# Proteome of human gingival keratinocytes (HGEK-16) infected with Aggregatibacter aphrophilus HK83 (1 to 301 of 3314)

Immortalized human gingival keratinocytes were infected for 24 hours with wild-type Aggregatibacter aphrophilus strain HK83 at a multiplicity of infection of 100. A. aphrophilus is an oral bacterium generally regarded as a symbiont. It carries a type VI secretion system, a contractile injection machine that delivers toxic effector proteins into neighbouring cells.

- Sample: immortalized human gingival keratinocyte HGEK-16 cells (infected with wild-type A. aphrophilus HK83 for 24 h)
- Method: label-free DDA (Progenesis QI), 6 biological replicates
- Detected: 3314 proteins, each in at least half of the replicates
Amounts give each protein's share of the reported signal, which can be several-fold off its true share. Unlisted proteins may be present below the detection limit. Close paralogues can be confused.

1. KRT5 Keratin, type II cytoskeletal 5 — 36000 ppm
2. ACTB/POTEI/POTEJ Actin, cytoplasmic 1 — 32000 ppm
3. KRT17 Keratin, type I cytoskeletal 17 — 31000 ppm
4. KRT14 Keratin, type I cytoskeletal 14 — 27000 ppm
5. HSPB1 Heat shock protein beta-1 — 26000 ppm
6. ENO1 Alpha-enolase — 13000 ppm
7. TUBA1C Tubulin alpha-1C chain — 13000 ppm
8. TUBB Tubulin beta chain — 12000 ppm
9. GAPDH Glyceraldehyde-3-phosphate dehydrogenase — 11000 ppm
10. SFN 14-3-3 protein sigma — 9100 ppm
11. S100A11 Protein S100-A11 — 8900 ppm
12. PFN1 Profilin-1 — 8200 ppm
13. H2BC13 Histone H2B type 1-L — 8100 ppm
14. PPIA Peptidyl-prolyl cis-trans isomerase A — 8000 ppm
15. HSPA5 Endoplasmic reticulum chaperone BiP — 7800 ppm
16. YWHAZ 14-3-3 protein zeta/delta — 7500 ppm
17. ACTG1 Actin, cytoplasmic 2 — 7100 ppm
18. EEF1A1 Elongation factor 1-alpha 1 — 7000 ppm
19. CFL1 Cofilin-1 — 6800 ppm
20. PKM Pyruvate kinase PKM — 6300 ppm
21. ANXA2 Annexin A2 — 6000 ppm
22. HSPA8 Heat shock cognate 71 kDa protein — 5600 ppm
23. KRT16 Keratin, type I cytoskeletal 16 — 5500 ppm
24. S100A2 Protein S100-A2 — 5400 ppm
25. S100A6 Protein S100-A6 — 5400 ppm
26. RPLP2 Large ribosomal subunit protein P2 — 5300 ppm
27. NPM1 Nucleophosmin — 5100 ppm
28. H4C1 Histone H4 — 5000 ppm
29. TMSB10 Thymosin beta-10 — 5000 ppm
30. KRT6A Keratin, type II cytoskeletal 6A — 4900 ppm
31. GSTP1 Glutathione S-transferase P — 4700 ppm
32. HSPD1 60 kDa heat shock protein, mitochondrial — 4600 ppm
33. SLC3A2 Amino acid transporter heavy chain SLC3A2 — 4600 ppm
34. PDIA3 Protein disulfide-isomerase A3 — 4500 ppm
35. RPS27A Ubiquitin-ribosomal protein eS31 fusion protein — 4200 ppm
36. TXN Thioredoxin — 4200 ppm
37. HSP90AB1 Heat shock protein HSP 90-beta — 4000 ppm
38. CALR Calreticulin — 4000 ppm
39. SET Protein SET — 3900 ppm
40. ANXA1 Annexin A1 — 3800 ppm
41. TUBB4B Tubulin beta-4B chain — 3800 ppm
42. TPI1 Triosephosphate isomerase — 3700 ppm
43. YWHAB 14-3-3 protein beta/alpha — 3500 ppm
44. KRT7 Keratin, type II cytoskeletal 7 — 3500 ppm
45. H2BC3/H2BC11/H2BC17/… Histone H2B type 1-B — 3500 ppm
46. HNRNPK Heterogeneous nuclear ribonucleoprotein K — 3400 ppm
47. H2AC4/H2AC6/H2AC7/… Histone H2A type 1-B/E — 3300 ppm
48. YWHAQ 14-3-3 protein theta — 3100 ppm
49. CALM1/CALM2/CALM3 Calmodulin-1 — 3100 ppm
50. EIF5A Eukaryotic translation initiation factor 5A-1 — 3100 ppm
51. ALDOA Fructose-bisphosphate aldolase A — 3000 ppm
52. HSP90AA1 Heat shock protein HSP 90-alpha — 2900 ppm
53. CLIC1 Chloride intracellular channel protein 1 — 2900 ppm
54. P4HB Protein disulfide-isomerase — 2800 ppm
55. TPT1 Translationally-controlled tumor protein — 2800 ppm
56. HNRNPA2B1 Heterogeneous nuclear ribonucleoproteins A2/B1 — 2700 ppm
57. HSP90B1 Endoplasmin — 2600 ppm
58. HSPE1 10 kDa heat shock protein, mitochondrial — 2600 ppm
59. YWHAE 14-3-3 protein epsilon — 2500 ppm
60. C1QBP Complement component 1 Q subcomponent-binding protein, mitochondrial — 2500 ppm
61. S100A10 Protein S100-A10 — 2500 ppm
62. H3-4/H3C1/H3C15/… Histone H3.1t — 2400 ppm
63. EEF2 Elongation factor 2 — 2400 ppm
64. HSPA1A/HSPA1B Heat shock 70 kDa protein 1A — 2400 ppm
65. SUMO3/SUMO2 Small ubiquitin-related modifier 3 — 2400 ppm
66. TMSB4X Thymosin beta-4 — 2300 ppm
67. SERPINB2 Plasminogen activator inhibitor 2 — 2300 ppm
68. H1-2/H1-4 Histone H1.2 — 2200 ppm
69. NCL Nucleolin — 2200 ppm
70. ATP5F1B ATP synthase F(1) complex subunit beta, mitochondrial — 2100 ppm
71. ARHGDIA Rho GDP-dissociation inhibitor 1 — 2100 ppm
72. PDLIM1 PDZ and LIM domain protein 1 — 2100 ppm
73. FLNA Filamin-A — 2000 ppm
74. VCP Transitional endoplasmic reticulum ATPase — 2000 ppm
75. EEF1B2 Elongation factor 1-beta — 2000 ppm
76. RPLP0 Large ribosomal subunit protein uL10 — 2000 ppm
77. BASP1 Brain acid soluble protein 1 — 2000 ppm
78. CANX Calnexin — 2000 ppm
79. TKT Transketolase — 2000 ppm
80. PRDX5 Peroxiredoxin-5, mitochondrial — 1900 ppm
81. TAGLN2 Transgelin-2 — 1900 ppm
82. SERPINB5 Serpin B5 — 1900 ppm
83. HSPA9 Stress-70 protein, mitochondrial — 1900 ppm
84. ATP5F1A ATP synthase F(1) complex subunit alpha, mitochondrial — 1900 ppm
85. LDHB L-lactate dehydrogenase B chain — 1800 ppm
86. ACTN4 Alpha-actinin-4 — 1800 ppm
87. LMNA Prelamin-A/C — 1800 ppm
88. LDHA L-lactate dehydrogenase A chain — 1800 ppm
89. S100A14 Protein S100-A14 — 1700 ppm
90. PRDX1 Peroxiredoxin-1 — 1700 ppm
91. STMN1 Stathmin — 1700 ppm
92. KRT79 Keratin, type II cytoskeletal 79 — 1700 ppm
93. PGK1 Phosphoglycerate kinase 1 — 1700 ppm
94. ACTN1 Alpha-actinin-1 — 1600 ppm
95. MIF Macrophage migration inhibitory factor — 1600 ppm
96. HNRNPA1 Heterogeneous nuclear ribonucleoprotein A1 — 1600 ppm
97. H1-5 Histone H1.5 — 1600 ppm
98. HNRNPF Heterogeneous nuclear ribonucleoprotein F — 1600 ppm
99. DPYSL5 Dihydropyrimidinase-related protein 5 — 1500 ppm
100. RAN GTP-binding nuclear protein Ran — 1500 ppm
101. MYL12A/MYL12B Myosin regulatory light chain 12A — 1500 ppm
102. SOD1 Superoxide dismutase [Cu-Zn] — 1500 ppm
103. KRT2 Keratin, type II cytoskeletal 2 epidermal — 1500 ppm
104. KRT19 Keratin, type I cytoskeletal 19 — 1500 ppm
105. PGAM1 Phosphoglycerate mutase 1 — 1500 ppm
106. PCNA Proliferating cell nuclear antigen — 1500 ppm
107. ANXA5 Annexin A5 — 1500 ppm
108. MYH9/MYH13 Myosin-9 — 1500 ppm
109. PEBP1 Phosphatidylethanolamine-binding protein 1 — 1500 ppm
110. TUBA4A Tubulin alpha-4A chain — 1500 ppm
111. MDH2 Malate dehydrogenase, mitochondrial — 1500 ppm
112. S100A9 Protein S100-A9 — 1500 ppm
113. FABP5 Fatty acid-binding protein 5 — 1500 ppm
114. HNRNPD Heterogeneous nuclear ribonucleoprotein D0 — 1400 ppm
115. SLC25A5/SLC25A31 ADP/ATP translocase 2 — 1400 ppm
116. CSTB Cystatin-B — 1400 ppm
117. EIF4A1 Eukaryotic initiation factor 4A-I — 1400 ppm
118. FASN Fatty acid synthase — 1400 ppm
119. CAPZA1 F-actin-capping protein subunit alpha-1 — 1400 ppm
120. YWHAG 14-3-3 protein gamma — 1400 ppm
121. CYB5B Cytochrome b5 type B — 1400 ppm
122. FKBP1A Peptidyl-prolyl cis-trans isomerase FKBP1A — 1400 ppm
123. PARK7 Parkinson disease protein 7 — 1300 ppm
124. PDIA6 Protein disulfide-isomerase A6 — 1300 ppm
125. CAPG Macrophage-capping protein — 1300 ppm
126. YWHAH 14-3-3 protein eta — 1300 ppm
127. HNRNPU Heterogeneous nuclear ribonucleoprotein U — 1300 ppm
128. PRDX6 Peroxiredoxin-6 — 1300 ppm
129. EEF1D Elongation factor 1-delta — 1300 ppm
130. S100A8 Protein S100-A8 — 1200 ppm
131. PABPC1 Polyadenylate-binding protein 1 — 1200 ppm
132. S100A16 Protein S100-A16 — 1200 ppm
133. HDGF Hepatoma-derived growth factor — 1200 ppm
134. ATP5PD ATP synthase peripheral stalk subunit d, mitochondrial — 1200 ppm
135. SH3BGRL3 SH3 domain-binding glutamic acid-rich-like protein 3 — 1100 ppm
136. DBI Acyl-CoA-binding protein — 1100 ppm
137. PA2G4 Proliferation-associated protein 2G4 — 1100 ppm
138. RPLP1 Large ribosomal subunit protein P1 — 1100 ppm
139. FSCN1 Fascin — 1100 ppm
140. HNRNPL Heterogeneous nuclear ribonucleoprotein L — 1100 ppm
141. HNRNPH1 Heterogeneous nuclear ribonucleoprotein H — 1100 ppm
142. AHCY Adenosylhomocysteinase — 1100 ppm
143. BSG Basigin — 1100 ppm
144. SERPINH1 Serpin H1 — 1100 ppm
145. SRSF1 Serine/arginine-rich splicing factor 1 — 1100 ppm
146. RPSA Small ribosomal subunit protein uS2 — 1100 ppm
147. RAB7A Ras-related protein Rab-7a — 1000 ppm
148. TUBB6 Tubulin beta-6 chain — 1000 ppm
149. NAP1L1 Nucleosome assembly protein 1-like 1 — 1000 ppm
150. TPM3 Epididymis luminal protein 189 — 1000 ppm
151. ATP1A1/ATP1A4 Sodium/potassium-transporting ATPase subunit alpha-1 — 1000 ppm
152. LCP1 Plastin-2 — 1000 ppm
153. SOD2 Superoxide dismutase [Mn], mitochondrial — 1000 ppm
154. PPIB Peptidyl-prolyl cis-trans isomerase B — 1000 ppm
155. SYNCRIP Heterogeneous nuclear ribonucleoprotein Q — 1000 ppm
156. YBX1/YBX2 Y-box-binding protein 1 — 990 ppm
157. CLTC Clathrin heavy chain 1 — 990 ppm
158. RANBP1 Ran-specific GTPase-activating protein — 980 ppm
159. MYL6 Myosin light polypeptide 6 — 970 ppm
160. CCT3 T-complex protein 1 subunit gamma — 960 ppm
161. CCT8 T-complex protein 1 subunit theta — 960 ppm
162. PSMA5 Proteasome subunit alpha type-5 — 960 ppm
163. PRKCSH Glucosidase 2 subunit beta — 950 ppm
164. HNRNPC Heterogeneous nuclear ribonucleoproteins C1/C2 — 950 ppm
165. RPL17 Large ribosomal subunit protein uL22 — 950 ppm
166. SLC7A5 Large neutral amino acids transporter small subunit 1 — 940 ppm
167. RPL7 Large ribosomal subunit protein uL30 — 940 ppm
168. CKB Creatine kinase B-type — 940 ppm
169. RPL12 Large ribosomal subunit protein uL11 — 940 ppm
170. HNRNPAB Heterogeneous nuclear ribonucleoprotein A/B — 900 ppm
171. NACA Nascent polypeptide-associated complex subunit alpha, muscle-specific form — 900 ppm
172. TRIM28 Transcription intermediary factor 1-beta — 900 ppm
173. ERH Enhancer of rudimentary homolog — 890 ppm
174. PLEC Plectin — 890 ppm
175. AHNAK Neuroblast differentiation-associated protein AHNAK — 890 ppm
176. CAP1 Adenylyl cyclase-associated protein 1 — 880 ppm
177. RPS2 Small ribosomal subunit protein uS5 — 880 ppm
178. NME1-NME2 Nucleoside diphosphate kinase — 870 ppm
179. EZR/CROCC Ezrin — 870 ppm
180. CCT6A T-complex protein 1 subunit zeta — 860 ppm
181. LAMP1 Lysosome-associated membrane glycoprotein 1 — 860 ppm
182. EIF4H Eukaryotic translation initiation factor 4H — 860 ppm
183. STIP1 Stress-induced-phosphoprotein 1 — 850 ppm
184. HMGB1 High mobility group protein B1 — 850 ppm
185. RPS8 Small ribosomal subunit protein eS8 — 850 ppm
186. RPL4 Large ribosomal subunit protein uL4 — 850 ppm
187. HLA-A HLA class I histocompatibility antigen, A alpha chain — 830 ppm
188. ARF1/ARF3 ADP-ribosylation factor 1 — 830 ppm
189. RPS19 Small ribosomal subunit protein eS19 — 830 ppm
190. CBR1 Carbonyl reductase [NADPH] 1 — 820 ppm
191. RPS17 Small ribosomal subunit protein eS17 — 800 ppm
192. EIF6 Eukaryotic translation initiation factor 6 — 790 ppm
193. MSN Moesin — 790 ppm
194. RPL7A Large ribosomal subunit protein eL8 — 770 ppm
195. RPL19 Large ribosomal subunit protein eL19 — 770 ppm
196. HINT1 Adenosine 5'-monophosphoramidase HINT1 — 770 ppm
197. PLS3 Plastin-3 — 760 ppm
198. RPS7 Small ribosomal subunit protein eS7 — 760 ppm
199. CCT2 T-complex protein 1 subunit beta — 760 ppm
200. FUS RNA-binding protein FUS — 750 ppm
201. RPL18 Large ribosomal subunit protein eL18 — 750 ppm
202. KRT18 Keratin, type I cytoskeletal 18 — 750 ppm
203. HNRNPDL Heterogeneous nuclear ribonucleoprotein D-like — 740 ppm
204. RTN4 Reticulon-4 — 740 ppm
205. VDAC2 Non-selective voltage-gated ion channel VDAC2 — 720 ppm
206. PTMA Prothymosin alpha — 710 ppm
207. MDH1 Malate dehydrogenase, cytoplasmic — 710 ppm
208. KRT15 Keratin, type I cytoskeletal 15 — 700 ppm
209. ANP32A Acidic leucine-rich nuclear phosphoprotein 32 family member A — 700 ppm
210. IQGAP1/IQGAP2 Ras GTPase-activating-like protein IQGAP1 — 700 ppm
211. RPL3 Large ribosomal subunit protein uL3 — 700 ppm
212. PCBP1 Poly(rC)-binding protein 1 — 700 ppm
213. RPL23A 60S ribosomal protein L23a — 700 ppm
214. ALDOC Fructose-bisphosphate aldolase C — 690 ppm
215. FLNB Filamin-B — 680 ppm
216. ITGA6 Integrin alpha-6 — 680 ppm
217. RPS28 Small ribosomal subunit protein eS28 — 680 ppm
218. RPS25 Small ribosomal subunit protein eS25 — 680 ppm
219. RPS18 Small ribosomal subunit protein uS13 — 670 ppm
220. RPS14 Small ribosomal subunit protein uS11 — 670 ppm
221. PPA1 Inorganic pyrophosphatase — 670 ppm
222. RPS12 Small ribosomal subunit protein eS12 — 660 ppm
223. CSTA Cystatin-A — 660 ppm
224. RPL13A Large ribosomal subunit protein uL13 — 660 ppm
225. IFITM3 Interferon-induced transmembrane protein 3 — 650 ppm
226. GDI2 Rab GDP dissociation inhibitor beta — 650 ppm
227. PTGES3 Prostaglandin E synthase 3 — 650 ppm
228. RPL11 Large ribosomal subunit protein uL5 — 640 ppm
229. LGALS3 Galectin-3 — 640 ppm
230. LASP1 LIM and SH3 domain protein 1 — 640 ppm
231. HLA-B HLA class I histocompatibility antigen, B alpha chain — 640 ppm
232. UBE2L3 Ubiquitin-conjugating enzyme E2 L3 — 630 ppm
233. UBE2N Ubiquitin-conjugating enzyme E2 N — 630 ppm
234. JPT1 Jupiter microtubule associated homolog 1 — 630 ppm
235. RPL6 Large ribosomal subunit protein eL6 — 630 ppm
236. PEDS1-UBE2V1 HCG2044781 — 620 ppm
237. PSME1 Proteasome activator complex subunit 1 — 620 ppm
238. RPL9 Large ribosomal subunit protein uL6 — 620 ppm
239. NSFL1C NSFL1 cofactor p47 — 620 ppm
240. CAVIN1 Caveolae-associated protein 1 — 620 ppm
241. RPS3 Small ribosomal subunit protein uS3 — 620 ppm
242. CCT4 T-complex protein 1 subunit delta — 620 ppm
243. EIF3J Eukaryotic translation initiation factor 3 subunit J — 620 ppm
244. TXNDC5 Thioredoxin domain-containing protein 5 — 610 ppm
245. PTBP1/PTBP2 Polypyrimidine tract-binding protein 1 — 610 ppm
246. CAPRIN1 Caprin-1 — 610 ppm
247. UBA1 Ubiquitin-like modifier-activating enzyme 1 — 600 ppm
248. RBBP4 Histone-binding protein RBBP4 — 600 ppm
249. RNH1 Ribonuclease inhibitor — 600 ppm
250. ERP29 Endoplasmic reticulum resident protein 29 — 600 ppm
251. ITGB1 Integrin beta-1 — 600 ppm
252. CTSB Cathepsin B — 590 ppm
253. KRT8 Keratin, type II cytoskeletal 8 — 590 ppm
254. ALDH1A3 Retinaldehyde dehydrogenase 3 — 590 ppm
255. ILF3 Interleukin enhancer-binding factor 3 — 580 ppm
256. EEF1G Elongation factor 1-gamma — 580 ppm
257. RPS20 Small ribosomal subunit protein uS10 — 570 ppm
258. EIF1 Eukaryotic translation initiation factor 1 — 570 ppm
259. LIMA1 LIM domain and actin-binding protein 1 — 570 ppm
260. CBX3 Chromobox protein homolog 3 — 570 ppm
261. APMAP Adipocyte plasma membrane-associated protein — 570 ppm
262. RPS4X Small ribosomal subunit protein eS4, X isoform — 570 ppm
263. OTUB1 Ubiquitin thioesterase OTUB1 — 570 ppm
264. GLO1 Lactoylglutathione lyase — 570 ppm
265. RPS6 Small ribosomal subunit protein eS6 — 560 ppm
266. PHB2 Prohibitin-2 — 560 ppm
267. CARHSP1 Calcium-regulated heat-stable protein 1 — 560 ppm
268. DCTN2 Dynactin subunit 2 — 560 ppm
269. TXNDC17 Thioredoxin domain-containing protein 17 — 560 ppm
270. SUB1 Activated RNA polymerase II transcriptional coactivator p15 — 560 ppm
271. TUFM Elongation factor Tu, mitochondrial — 560 ppm
272. STOML2 Stomatin-like protein 2, mitochondrial — 550 ppm
273. RPL23 Large ribosomal subunit protein uL14 — 550 ppm
274. EPPK1 Epiplakin — 540 ppm
275. TCP1 T-complex protein 1 subunit alpha — 540 ppm
276. ATP2A2/ATP2A3 Sarcoplasmic/endoplasmic reticulum calcium ATPase 2 — 540 ppm
277. HYOU1 Hypoxia up-regulated protein 1 — 540 ppm
278. HNRNPH3 Heterogeneous nuclear ribonucleoprotein H3 — 540 ppm
279. WDR1 WD repeat-containing protein 1 — 540 ppm
280. LGALS1 Galectin-1 — 540 ppm
281. CS Citrate synthase, mitochondrial — 530 ppm
282. PSMA7 Proteasome subunit alpha type-7 — 530 ppm
283. XRCC5 X-ray repair cross-complementing protein 5 — 530 ppm
284. FTL Ferritin light chain — 520 ppm
285. RPS10 Small ribosomal subunit protein eS10 — 520 ppm
286. TPD52L2 Tumor protein D54 — 520 ppm
287. HSPA2 Heat shock-related 70 kDa protein 2 — 520 ppm
288. RCN2 Reticulocalbin-2 — 510 ppm
289. PGD/PDE4DIP 6-phosphogluconate dehydrogenase, decarboxylating — 510 ppm
290. CAPNS1/CAPNS2 Calpain small subunit 1 — 510 ppm
291. CTNNA1 Catenin alpha-1 — 510 ppm
292. MATR3 Matrin-3 — 500 ppm
293. ANXA3 Annexin A3 — 500 ppm
294. RACK1 Small ribosomal subunit protein RACK1 — 500 ppm
295. RPL10A Large ribosomal subunit protein uL1 — 500 ppm
296. KHSRP Far upstream element-binding protein 2 — 500 ppm
297. FUBP1 Far upstream element-binding protein 1 — 500 ppm
298. GLRX3 Glutaredoxin-3 — 500 ppm
299. PCMT1 Protein-L-isoaspartate O-methyltransferase — 500 ppm
300. CALU Calumenin — 500 ppm
301. H2AZ2/H2AZ1 Histone H2A.V — 500 ppm

Most of the list is the keratinocyte proteome, with keratins 5, 14 and 17 near the top. A few low-ranked bacterial proteins, such as pyruvate formate-lyase and ATP synthase beta, come from bacteria still associated with the cells after washing. Bacteria inside the cells cannot be told apart from bacteria left on the surface.